# ZMO1286 (Sorbitol dehydrogenase small subunit) in Zymomonas mobilis

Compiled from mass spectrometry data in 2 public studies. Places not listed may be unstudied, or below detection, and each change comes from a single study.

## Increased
  cell pellets of Zymomonas mobilis ZM4 expressing Caulobacter crescentus glycosyl hydrolase GH3 | sucrose-adapted growth vs glucose growth | 1.6× (n=3)
  extracellular fraction (culture supernatant) of Zymomonas mobilis ZM4 expressing Caulobacter crescentus glycosyl hydrolase GH3 | cellobiose-adapted growth vs glucose growth | 3× (n=3)
  extracellular fraction (culture supernatant) of Zymomonas mobilis ZM4 expressing Caulobacter crescentus glycosyl hydrolase GH3 | sucrose-adapted growth vs glucose growth | 3.1× (n=3)
  anaerobic minimal-medium cultures of Zymomonas mobilis ZM4 grown on glucose | 6 h vs first sample during ammonium-limited shift to N2 fixation | 2.7× (n=3)